Danio rerio usp11 (Ubiquitin carboxyl-terminal hydrolase)

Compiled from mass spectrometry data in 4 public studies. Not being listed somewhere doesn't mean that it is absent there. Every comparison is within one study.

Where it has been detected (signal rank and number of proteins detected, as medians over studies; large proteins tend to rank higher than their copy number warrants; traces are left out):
  sperm: rank 1200 of 4700 (1 study)
  embryo: rank 1900 of 3800 (1 study)
  larval trunk: rank 4300 of 6800 (1 study)
  PAC2 cells: rank 4300 of 6400 (1 study)

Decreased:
  day 28 (late stationary phase) vs day 4 (early exponential phase) [zebrafish PAC2 embryonic cell line cultured cells]: 1.7x (n=3)